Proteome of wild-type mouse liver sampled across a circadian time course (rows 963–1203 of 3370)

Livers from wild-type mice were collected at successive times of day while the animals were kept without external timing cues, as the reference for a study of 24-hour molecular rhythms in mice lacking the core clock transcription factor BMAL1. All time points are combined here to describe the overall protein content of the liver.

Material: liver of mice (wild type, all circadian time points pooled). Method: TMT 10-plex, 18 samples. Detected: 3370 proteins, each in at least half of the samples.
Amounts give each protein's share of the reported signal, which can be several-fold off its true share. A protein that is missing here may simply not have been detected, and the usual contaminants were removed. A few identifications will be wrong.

- H2-Q10; 0.017%
- Nipsnap2; 0.017%
- Rab1b; 0.017%
- Sfxn5; 0.017%
- Upf1; 0.017%
- Chp1; 0.017%
- Farsb; 0.017%
- Akr1d1; 0.017%
- Eif1a/Eif1ax; 0.017%
- Pdzk1; 0.017%
- Zmpste24; 0.017%
- Gpi; 0.017%
- Tagln2; 0.017%
- Rhoa; 0.017%
- Bgn; 0.017%
- Emc1; 0.017%
- Dnm2; 0.017%
- Akr1c13; 0.017%
- Mbl2; 0.017%
- Fads1; 0.017%
- Dnajc11; 0.017%
- Cald1; 0.017%
- Rdh16f1; 0.017%
- FAM120A; 0.017%
- S100a13; 0.017%
- Cd36; 0.017%
- Igkc; 0.017%
- Oplah; 0.017%
- Reep5; 0.016%
- Rab18; 0.016%
- Mrpl15; 0.016%
- Ctsb; 0.016%
- Gjb1; 0.016%
- Fbp1; 0.016%
- Spr; 0.016%
- Hnrnpab; 0.016%
- Tuba4a; 0.016%
- Uqcr10; 0.016%
- Ambp; 0.016%
- Mars1; 0.016%
- Mug2; 0.016%
- Copg1; 0.016%
- Srsf3; 0.016%
- Mesd; 0.016%
- Rplp2; 0.016%
- Actc1/Acta1; 0.016%
- Plxnb2; 0.016%
- Ssr1; 0.016%
- Ctsz; 0.016%
- Nudt12; 0.016%
- Cryz; 0.016%
- Mrpl49; 0.016%
- Ptrh2; 0.016%
- Hebp1; 0.016%
- Mtx1; 0.016%
- Esyt1; 0.016%
- Septin7; 0.016%
- Ndufb11; 0.016%
- Pcyox1; 0.016%
- Nfs1; 0.016%
- Mrpl11; 0.016%
- Aimp1; 0.016%
- Cap1; 0.016%
- Fdxr; 0.016%
- Mrps9; 0.016%
- Ociad2; 0.016%
- Actr3; 0.016%
- Naxe; 0.015%
- Snrpb2; 0.015%
- Mmab; 0.015%
- Ttll12; 0.015%
- Eftud2; 0.015%
- Fkbp8; 0.015%
- Utrn; 0.015%
- Hsd17b6; 0.015%
- Tinagl1; 0.015%
- Etfrf1; 0.015%
- Bst2; 0.015%
- Ssbp1; 0.015%
- Nop58; 0.015%
- Tf; 0.015%
- Pex14; 0.015%
- Preb; 0.015%
- Slmap; 0.015%
- Spta1; 0.015%
- Aqp1; 0.015%
- Galns; 0.015%
- Emc8; 0.015%
- Ptgr3; 0.015%
- Mrpl41; 0.015%
- Ndufaf4; 0.015%
- Slc37a4; 0.015%
- Creld1; 0.015%
- Pura; 0.015%
- Golgb1; 0.015%
- Arsb; 0.015%
- Csnk2a1; 0.015%
- Sorbs2; 0.015%
- Tmco1; 0.015%
- Ckap4; 0.015%
- Abcc3; 0.015%
- Snu13; 0.015%
- Dhtkd1; 0.015%
- Flot2; 0.015%
- Tomm40; 0.015%
- Enpp1; 0.015%
- Sec61a1; 0.015%
- Cdc42bpb; 0.015%
- Stip1; 0.015%
- Mrpl39; 0.015%
- Lsr; 0.015%
- Septin2; 0.015%
- Mrps6; 0.015%
- Ndufb1; 0.015%
- Akr1c14; 0.015%
- Rai14; 0.015%
- Abhd14b; 0.015%
- Pgd; 0.015%
- Glg1; 0.014%
- Dglucy; 0.014%
- Gpam; 0.014%
- Psmd4; 0.014%
- Nfu1; 0.014%
- Gba1; 0.014%
- Atp6v0d1; 0.014%
- Agpat3; 0.014%
- Acsf3; 0.014%
- Stom; 0.014%
- Atp13a1; 0.014%
- Gadd45gip1; 0.014%
- Ptges2; 0.014%
- Hnrnpd; 0.014%
- Hmga1; 0.014%
- Napa; 0.014%
- Cth; 0.014%
- Ugt3a1; 0.014%
- Cyp2c54; 0.014%
- Pdcd6ip; 0.014%
- Ahnak; 0.014%
- Hdhd5; 0.014%
- Tapbp; 0.014%
- Srp54; 0.014%
- Mtx2; 0.014%
- Oxsm; 0.014%
- Csde1; 0.014%
- Serbp1; 0.014%
- Dhrs7; 0.014%
- Gsn; 0.014%
- Numa1; 0.014%
- Aox3; 0.014%
- Cyp4b1; 0.014%
- Eif4a3; 0.014%
- Dstn; 0.014%
- C5; 0.014%
- Papss2; 0.013%
- Gckr; 0.013%
- Hgd; 0.013%
- Man1a1; 0.013%
- Tuba1b; 0.013%
- Ndufb2; 0.013%
- Tardbp; 0.013%
- Acss3; 0.013%
- Hsp90aa1; 0.013%
- Rab10; 0.013%
- Ndufaf2; 0.013%
- Epb41; 0.013%
- Iars1; 0.013%
- Gm2a; 0.013%
- Rhot1; 0.013%
- Psmd14; 0.013%
- Iigp1; 0.013%
- Ergic1; 0.013%
- Prkar2a; 0.013%
- Hspa13; 0.013%
- Steap4; 0.013%
- Scd1/Scd3/Scd2/…; 0.013%
- Coq7; 0.013%
- Sf3b1; 0.013%
- Tmem19; 0.013%
- Capza2; 0.013%
- Arpc2; 0.013%
- Anxa3; 0.013%
- Chchd2; 0.013%
- Plpbp; 0.013%
- Srpra; 0.013%
- Tmpo; 0.013%
- Tmx3; 0.013%
- Gpx4; 0.013%
- Abcb10; 0.013%
- Paics; 0.013%
- G6pc1; 0.013%
- Npc2; 0.013%
- Mrps7; 0.013%
- Spcs3; 0.013%
- Mrps35; 0.013%
- Serpinf2; 0.013%
- Snx2; 0.013%
- Mrps27; 0.013%
- Slc26a1; 0.013%
- Ctsc; 0.013%
- Cyp3a25; 0.013%
- Copb1; 0.013%
- Ilk; 0.013%
- Saa3; 0.013%
- C2cd2; 0.013%
- Ociad1; 0.013%
- Nono; 0.012%
- Tbl2; 0.012%
- Idh3g; 0.012%
- Farsa; 0.012%
- Pdlim5; 0.012%
- Hexb; 0.012%
- Snrnp70; 0.012%
- Mrpl37; 0.012%
- Ssb; 0.012%
- Slirp; 0.012%
- C8g; 0.012%
- Dhcr7; 0.012%
- Arhgdia; 0.012%
- Sptb; 0.012%
- Hsd3b7; 0.012%
- Snrpd2; 0.012%
- Myh11; 0.012%
- Dap3; 0.012%
- Sec11a; 0.012%
- Uso1; 0.012%
- Eif3f; 0.012%
- Col18a1; 0.012%
- Picalm; 0.012%
- Cmas; 0.012%
- Arcn1; 0.012%
- Kpnb1; 0.012%
- Stt3b; 0.012%
- Rab2a/Rab2b; 0.012%
- Pacsin3; 0.012%
- Nudt21; 0.012%
- Abcc6; 0.012%
- Srsf7; 0.012%
- Hint1; 0.012%
- Ppp2r1a; 0.012%
- Ugt1a5; 0.012%